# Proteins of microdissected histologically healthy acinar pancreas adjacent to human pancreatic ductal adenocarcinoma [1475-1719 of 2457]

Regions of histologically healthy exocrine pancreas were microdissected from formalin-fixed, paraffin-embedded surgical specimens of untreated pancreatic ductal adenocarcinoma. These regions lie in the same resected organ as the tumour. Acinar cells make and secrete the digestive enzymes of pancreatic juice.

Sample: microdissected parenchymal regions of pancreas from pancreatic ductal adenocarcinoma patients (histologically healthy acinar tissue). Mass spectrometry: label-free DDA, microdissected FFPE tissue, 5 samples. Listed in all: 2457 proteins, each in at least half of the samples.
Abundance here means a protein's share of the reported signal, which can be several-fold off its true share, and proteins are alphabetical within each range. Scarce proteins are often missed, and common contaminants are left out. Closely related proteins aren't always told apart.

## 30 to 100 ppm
ABHD10 (Palmitoyl-protein thioesterase ABHD10, mitochondrial) [Q9NUJ1]; ACADS (Short-chain specific acyl-CoA dehydrogenase, mitochondrial) [P16219]; BASP1 (Brain acid soluble protein 1) [P80723]; BIN1 (Myc box-dependent-interacting protein 1) [O00499]; BROX (BRO1 domain-containing protein BROX) [Q5VW32]; BST2 (Bone marrow stromal antigen 2) [Q10589]; C1QB (Complement C1q subcomponent subunit B) [P02746]; C1S (Complement C1s subcomponent) [P09871]; C8G (Complement component C8 gamma chain) [P07360]; CAMK2D (Calcium/calmodulin-dependent protein kinase type II subunit delta) [Q13557].
CHDH (Choline dehydrogenase, mitochondrial) [Q8NE62]; COX5A (Cytochrome c oxidase subunit 5A, mitochondrial) [P20674]; CSNK2A1 (Casein kinase II subunit alpha) [P68400]; CTSC (Dipeptidyl peptidase 1) [P53634]; DBT (Lipoamide acyltransferase component of branched-chain alpha-keto acid dehydrogenase complex, mitochondrial) [P11182]; DEK (Protein DEK) [P35659]; DGLUCY (D-glutamate cyclase, mitochondrial) [Q7Z3D6]; DNAJB1 (DnaJ homolog subfamily B member 1) [P25685]; EHD1 (EH domain-containing protein 1) [Q9H4M9]; EIF1AY (Eukaryotic translation initiation factor 1A, Y-chromosomal) [O14602].
EIF2B1 (Translation initiation factor eIF2B subunit alpha) [Q14232]; EIF2B4 (Translation initiation factor eIF2B subunit delta) [Q9UI10]; ELOB (Elongin-B) [Q15370]; EMC1 (ER membrane protein complex subunit 1) [Q8N766]; EXOC2 (Exocyst complex component 2) [Q96KP1]; F11R (Junctional adhesion molecule A) [Q9Y624]; F2 (Prothrombin) [P00734]; GCG (Pro-glucagon) [P01275]; GMFB (Glia maturation factor beta) [P60983]; GMPR2 (GMP reductase 2) [Q9P2T1].
GOLM1 (Golgi membrane protein 1) [Q8NBJ4]; GTF2I (General transcription factor II-I) [P78347]; HNRNPH2 (Heterogeneous nuclear ribonucleoprotein H2) [P55795]; HSD17B11 (Estradiol 17-beta-dehydrogenase 11) [Q8NBQ5]; IGHG2 (Immunoglobulin heavy constant gamma 2) [P01859]; KNG1 (Kininogen-1) [P01042]; LIN7C (Protein lin-7 homolog C) [Q9NUP9]; LMCD1 (LIM and cysteine-rich domains protein 1) [Q9NZU5]; M6PR (Cation-dependent mannose-6-phosphate receptor) [P20645]; MAN1A1 (Mannosyl-oligosaccharide 1,2-alpha-mannosidase IA) [P33908].
MARCKSL1 (MARCKS-related protein) [P49006]; MAT2B (Methionine adenosyltransferase 2 subunit beta) [Q9NZL9]; MRI1 (Methylthioribose-1-phosphate isomerase) [Q9BV20]; MX2 (Interferon-induced GTP-binding protein Mx2) [P20592]; NDUFS7 (NADH dehydrogenase [ubiquinone] iron-sulfur protein 7, mitochondrial) [O75251]; OS9 (Protein OS-9) [Q13438]; PCBD1 (Pterin-4-alpha-carbinolamine dehydratase) [P61457]; PI4KA (Phosphatidylinositol 4-kinase alpha) [P42356]; PKP2 (Plakophilin-2) [Q99959]; PPP2R2A (Serine/threonine-protein phosphatase 2A 55 kDa regulatory subunit B alpha isoform) [P63151].
PRKACA (cAMP-dependent protein kinase catalytic subunit alpha) [P17612]; PRKG1 (cGMP-dependent protein kinase 1) [Q13976]; PRXL2A (Peroxiredoxin-like 2A) [Q9BRX8]; PSMC3 (26S proteasome regulatory subunit 6A) [P17980]; PUF60 (Poly(U)-binding-splicing factor PUF60) [Q9UHX1]; PYM1 (Partner of Y14 and mago) [Q9BRP8]; RAB18 (Ras-related protein Rab-18) [Q9NP72]; RAB5A (Ras-related protein Rab-5A) [P20339]; RECQL (ATP-dependent DNA helicase Q1) [P46063]; RPA1 (Replication protein A 70 kDa DNA-binding subunit) [P27694].
RPL36A (Large ribosomal subunit protein eL42) [P83881]; RPS6KA3 (Ribosomal protein S6 kinase alpha-3) [P51812]; RSU1 (Ras suppressor protein 1) [Q15404]; S100A14 (Protein S100-A14) [Q9HCY8]; S100P (Protein S100-P) [P25815]; SCAMP2 (Secretory carrier-associated membrane protein 2) [O15127]; SCLY (Selenocysteine lyase) [Q96I15]; SEC62 (Translocation protein SEC62) [Q99442]; SEL1L (Protein sel-1 homolog 1) [Q9UBV2]; SFXN1 (Sideroflexin-1) [Q9H9B4].
SH3GLB2 (Endophilin-B2) [Q9NR46]; SLC35B2 (Adenosine 3'-phospho 5'-phosphosulfate transporter 1) [Q8TB61]; SLC4A1 (Band 3 anion transport protein) [P02730]; SNX1 (Sorting nexin-1) [Q13596]; SRM (Spermidine synthase) [P19623]; SRSF3 (Serine/arginine-rich splicing factor 3) [P84103]; STAU1 (Double-stranded RNA-binding protein Staufen homolog 1) [O95793]; SUMF2 (Inactive C-alpha-formylglycine-generating enzyme 2) [Q8NBJ7]; SYNJ2BP (Synaptojanin-2-binding protein) [P57105]; THEM6 (Protein THEM6) [Q8WUY1].
TMEM119 (Transmembrane protein 119) [Q4V9L6]; TOLLIP (Toll-interacting protein) [Q9H0E2]; TOMM40 (Mitochondrial import receptor subunit TOM40 homolog) [O96008]; TRA2B (Transformer-2 protein homolog beta) [P62995]; TWF1 (Twinfilin-1) [Q12792]; U2AF2 (Splicing factor U2AF 65 kDa subunit) [P26368]; UCHL5 (Ubiquitin carboxyl-terminal hydrolase isozyme L5) [Q9Y5K5]; UFC1 (Ubiquitin-fold modifier-conjugating enzyme 1) [Q9Y3C8]; ZC3HAV1 (Zinc finger CCCH-type antiviral protein 1) [Q7Z2W4]; ZMPSTE24 (CAAX prenyl protease 1 homolog) [O75844].

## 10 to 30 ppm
AARSD1 (Alanyl-tRNA editing protein Aarsd1) [Q9BTE6]; ABHD16A (Phosphatidylserine lipase ABHD16A) [O95870]; ACAT2 (Acetyl-CoA acetyltransferase, cytosolic) [Q9BWD1]; ACOT2 (Acyl-coenzyme A thioesterase 2, mitochondrial) [P49753]; ACY1 (Aminoacylase-1) [Q03154]; ADRM1 (Proteasomal ubiquitin receptor ADRM1) [Q16186]; AGL (Glycogen debranching enzyme) [P35573]; AGO2 (Protein argonaute-2) [Q9UKV8]; AGT (Angiotensinogen) [P01019]; AHNAK2 (Protein AHNAK2) [Q8IVF2]; AIF1 (Allograft inflammatory factor 1) [P55008]; AIMP2 (Aminoacyl tRNA synthase complex-interacting multifunctional protein 2) [Q13155]; ALG2 (Alpha-1,3/1,6-mannosyltransferase ALG2) [Q9H553]; AMPD2 (AMP deaminase 2) [Q01433]; ANKFY1 (Rabankyrin-5) [Q9P2R3]; AP1M2 (AP-1 complex subunit mu-2) [Q9Y6Q5]; AP3M1 (AP-3 complex subunit mu-1) [Q9Y2T2]; APOD (Apolipoprotein D) [P05090]; ARSL (Arylsulfatase L) [P51690]; ASMTL (Probable bifunctional dTTP/UTP pyrophosphatase/methyltransferase protein) [O95671]; ASNS (Asparagine synthetase [glutamine-hydrolyzing]) [P08243]; ATP5PF (ATP synthase peripheral stalk subunit F6, mitochondrial) [P18859]; BAG6 (Large proline-rich protein BAG6) [P46379]; BCKDHA (2-oxoisovalerate dehydrogenase subunit alpha, mitochondrial) [P12694]; BOLA2 (BolA-like protein 2) [Q9H3K6]; C1QC (Complement C1q subcomponent subunit C) [P02747]; CASK (Peripheral plasma membrane protein CASK) [O14936].
CEACAM6 (Cell adhesion molecule CEACAM6) [P40199]; CHMP2B (Charged multivesicular body protein 2b) [Q9UQN3]; CISD2 (CDGSH iron-sulfur domain-containing protein 2) [Q8N5K1]; CLEC11A (C-type lectin domain family 11 member A) [Q9Y240]; CLIC4 (Chloride intracellular channel protein 4) [Q9Y696]; CMA1 (Chymase) [P23946]; CMAS (N-acylneuraminate cytidylyltransferase) [Q8NFW8]; COL5A1 (Collagen alpha-1(V) chain) [P20908]; COPS3 (COP9 signalosome complex subunit 3) [Q9UNS2]; COPS5 (COP9 signalosome complex subunit 5) [Q92905]; COQ8A (Atypical kinase COQ8A, mitochondrial) [Q8NI60]; CPSF6 (Cleavage and polyadenylation specificity factor subunit 6) [Q16630]; CRELD2 (Protein disulfide isomerase CRELD2) [Q6UXH1]; CUL3 (Cullin-3) [Q13618]; CYBB (NADPH oxidase 2) [P04839]; DBN1 (Drebrin) [Q16643]; DDX39B (Spliceosome RNA helicase DDX39B) [Q13838]; DERA (Deoxyribose-phosphate aldolase) [Q9Y315]; DIAPH1 (Protein diaphanous homolog 1) [O60610]; DMBT1 (Scavenger receptor cysteine-rich domain-containing protein DMBT1) [Q9UGM3]; DNM1L (Dynamin-1-like protein) [O00429]; DTD1 (D-aminoacyl-tRNA deacylase 1) [Q8TEA8]; DTNA (Dystrobrevin alpha) [Q9Y4J8]; EEA1 (Early endosome antigen 1) [Q15075]; EFEMP2 (EGF-containing fibulin-like extracellular matrix protein 2) [O95967]; FBLIM1 (Filamin-binding LIM protein 1) [Q8WUP2]; FDXR (NADPH:adrenodoxin oxidoreductase, mitochondrial) [P22570].
FLII (Protein flightless-1 homolog) [Q13045]; G3BP2 (Ras GTPase-activating protein-binding protein 2) [Q9UN86]; GALM (Galactose mutarotase) [Q96C23]; GART (Trifunctional purine biosynthetic protein adenosine-3) [P22102]; GCLC (Glutamate--cysteine ligase catalytic subunit) [P48506]; GFM1 (Elongation factor G, mitochondrial) [Q96RP9]; GIPC2 (PDZ domain-containing protein GIPC2) [Q8TF65]; GLB1 (Beta-galactosidase) [P16278]; GLRX (Glutaredoxin-1) [P35754]; GNA11 (Guanine nucleotide-binding protein subunit alpha-11) [P29992]; GNA13 (Guanine nucleotide-binding protein subunit alpha-13) [Q14344]; GNAI1 (Guanine nucleotide-binding protein G(i) subunit alpha-1) [P63096]; GNPDA1 (Glucosamine-6-phosphate deaminase 1) [P46926]; GSTA1 (Glutathione S-transferase A1) [P08263]; HAGH (Hydroxyacylglutathione hydrolase, mitochondrial) [Q16775]; HCLS1 (Hematopoietic lineage cell-specific protein) [P14317]; HDAC2 (Histone deacetylase 2) [Q92769]; HLA-DRB1 (HLA class II histocompatibility antigen, DRB1 beta chain) [P01911]; HSPH1 (Heat shock protein 105 kDa) [Q92598]; IDH3B (Isocitrate dehydrogenase [NAD] subunit beta, mitochondrial) [O43837]; IFIT1 (Antiviral innate immune response effector IFIT1) [P09914]; IGHM (Immunoglobulin heavy constant mu) [P01871]; KIF13B (Kinesin-like protein KIF13B) [Q9NQT8]; LAMB3 (Laminin subunit beta-3) [Q13751]; LGALS9 (Galectin-9) [O00182]; LIMS1 (LIM and senescent cell antigen-like-containing domain protein 1) [P48059]; LPCAT3 (Lysophospholipid acyltransferase 5) [Q6P1A2].
LRRFIP1 (Leucine-rich repeat flightless-interacting protein 1) [Q32MZ4]; LSM8 (U6 snRNA-associated Sm-like protein LSm8) [O95777]; LTBP2 (Latent-transforming growth factor beta-binding protein 2) [Q14767]; MAN1A2 (Mannosyl-oligosaccharide 1,2-alpha-mannosidase IB) [O60476]; MAP1S (Microtubule-associated protein 1S) [Q66K74]; MAT1A (S-adenosylmethionine synthase isoform type-1) [Q00266]; ME1 (NADP-dependent malic enzyme) [P48163]; MESD (LRP chaperone MESD) [Q14696]; MRC2 (C-type mannose receptor 2) [Q9UBG0]; MRPS27 (Small ribosomal subunit protein mS27) [Q92552]; MXRA7 (Matrix-remodeling-associated protein 7) [P84157]; MYADM (Myeloid-associated differentiation marker) [Q96S97]; MYL9 (Myosin regulatory light polypeptide 9) [P24844]; NAP1L1 (Nucleosome assembly protein 1-like 1) [P55209]; NAXD (ATP-dependent (S)-NAD(P)H-hydrate dehydratase) [Q8IW45]; NAXE (NAD(P)H-hydrate epimerase) [Q8NCW5]; NDUFA12 (NADH dehydrogenase [ubiquinone] 1 alpha subcomplex subunit 12) [Q9UI09]; NDUFA5 (NADH dehydrogenase [ubiquinone] 1 alpha subcomplex subunit 5) [Q16718]; NDUFS4 (NADH dehydrogenase [ubiquinone] iron-sulfur protein 4, mitochondrial) [O43181]; NPEPL1 (Probable aminopeptidase NPEPL1) [Q8NDH3]; NUBP2 (Cytosolic Fe-S cluster assembly factor NUBP2) [Q9Y5Y2]; NUDT4 (Diphosphoinositol polyphosphate phosphohydrolase 2) [Q9NZJ9]; NUP93 (Nuclear pore complex protein Nup93) [Q8N1F7]; OLFML3 (Olfactomedin-like protein 3) [Q9NRN5]; OPLAH (5-oxoprolinase) [O14841]; ORM2 (Alpha-1-acid glycoprotein 2) [P19652]; OXCT1 (Succinyl-CoA:3-ketoacid coenzyme A transferase 1, mitochondrial) [P55809].
P3H1 (Prolyl 3-hydroxylase 1) [Q32P28]; PCYT2 (Ethanolamine-phosphate cytidylyltransferase) [Q99447]; PDAP1 (28 kDa heat- and acid-stable phosphoprotein) [Q13442]; PFKFB2 (6-phosphofructo-2-kinase/fructose-2,6-bisphosphatase 2) [O60825]; PGAM5 (Serine/threonine-protein phosphatase PGAM5, mitochondrial) [Q96HS1]; PHLDB1 (Pleckstrin homology-like domain family B member 1) [Q86UU1]; PHYHD1 (Phytanoyl-CoA dioxygenase domain-containing protein 1) [Q5SRE7]; PLAA (Phospholipase A-2-activating protein) [Q9Y263]; PLD3 (5'-3' exonuclease PLD3) [Q8IV08]; PPP1CB (Serine/threonine-protein phosphatase PP1-beta catalytic subunit) [P62140]; PREB (Guanine nucleotide-exchange factor SEC12) [Q9HCU5]; PRPF31 (U4/U6 small nuclear ribonucleoprotein Prp31) [Q8WWY3]; PRPF6 (Pre-mRNA-processing factor 6) [O94906]; PTK7 (Inactive tyrosine-protein kinase 7) [Q13308]; QSOX1 (Sulfhydryl oxidase 1) [O00391]; RAB21 (Ras-related protein Rab-21) [Q9UL25]; RAB8B (Ras-related protein Rab-8B) [Q92930]; RALA (Ras-related protein Ral-A) [P11233]; RAP2B (Ras-related protein Rap-2b) [P61225]; REEP5 (Receptor expression-enhancing protein 5) [Q00765]; RPRD1B (Regulation of nuclear pre-mRNA domain-containing protein 1B) [Q9NQG5]; SCCPDH (Saccharopine dehydrogenase-like oxidoreductase) [Q8NBX0]; SEMG2 (Semenogelin-2) [Q02383]; SERPINA4 (Kallistatin) [P29622]; SFN (14-3-3 protein sigma) [P31947]; SLC25A22 (Mitochondrial glutamate carrier 1) [Q9H936]; SLC2A1 (Solute carrier family 2, facilitated glucose transporter member 1) [P11166].
SLC43A1 (Large neutral amino acids transporter small subunit 3) [O75387]; SLK (STE20-like serine/threonine-protein kinase) [Q9H2G2]; SNX2 (Sorting nexin-2) [O60749]; SNX9 (Sorting nexin-9) [Q9Y5X1]; SPRYD4 (SPRY domain-containing protein 4) [Q8WW59]; SPTB (Spectrin beta chain, erythrocytic) [P11277]; STRAP (Serine-threonine kinase receptor-associated protein) [Q9Y3F4]; STXBP2 (Syntaxin-binding protein 2) [Q15833]; TACSTD2 (Tumor-associated calcium signal transducer 2) [P09758]; TM9SF3 (Transmembrane 9 superfamily member 3) [Q9HD45]; TMSB10 (Thymosin beta-10) [P63313]; TOP1 (DNA topoisomerase 1) [P11387]; TP53I3 (Quinone oxidoreductase PIG3) [Q53FA7]; TRA2A (Transformer-2 protein homolog alpha) [Q13595]; UBAP2L (Ubiquitin-associated protein 2-like) [Q14157]; UBE2K (Ubiquitin-conjugating enzyme E2 K) [P61086]; USP7 (Ubiquitin carboxyl-terminal hydrolase 7) [Q93009]; XPO7 (Exportin-7) [Q9UIA9]; ZC3H15 (Zinc finger CCCH domain-containing protein 15) [Q8WU90]; ZRANB2 (Zinc finger Ran-binding domain-containing protein 2) [O95218].